== Amuc_1940 YbjN domain-containing protein in Akkermansia muciniphila [B2UNN7] ==

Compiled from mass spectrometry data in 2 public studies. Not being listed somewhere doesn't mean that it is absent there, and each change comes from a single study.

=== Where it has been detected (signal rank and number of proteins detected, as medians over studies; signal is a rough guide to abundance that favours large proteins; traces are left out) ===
cultured cells	rank 950 of 1500 (1 study)

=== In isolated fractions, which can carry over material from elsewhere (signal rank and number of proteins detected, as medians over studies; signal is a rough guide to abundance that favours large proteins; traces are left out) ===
cultured cells, EV-free supernatant	rank 170 of 1000 (1 study)

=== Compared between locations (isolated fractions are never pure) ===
secreted fractions of Akkermansia muciniphila culture medium; extracellular vesicles vs EV-free supernatant: 6.8-fold lower (n=3)